Decarboxylated S-adenosylmethionine

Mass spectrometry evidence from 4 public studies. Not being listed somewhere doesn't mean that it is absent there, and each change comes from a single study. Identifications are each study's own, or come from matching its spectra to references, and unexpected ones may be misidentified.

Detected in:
* blood plasma (Mus musculus); 1 study
* liver (Mus musculus); 1 study
* gastrocnemius muscle (Mus musculus); 1 study
* coastal seawater (microbial community); 1 study
* open ocean seawater (microbial community); 1 study

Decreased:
* 48 h fasting vs control, in gastrocnemius muscle of 4-month-old male C57BL/6J mice: quantified only in control (n=4)
* Lewis lung carcinoma tumor-bearing vs control, in gastrocnemius muscle of 4-month-old male C57BL/6J mice: 3.3× (n=4)